# Macaca fascicularis EGM_15680, Sidoreflexin

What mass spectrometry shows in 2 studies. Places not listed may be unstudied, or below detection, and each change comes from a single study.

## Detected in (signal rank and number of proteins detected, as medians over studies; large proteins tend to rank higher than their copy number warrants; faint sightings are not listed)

- liver	#360 of 4300 (1 study)
- cerebral cortex	#480 of 5300 (1 study)
- spinal cord	#760 of 5200 (1 study)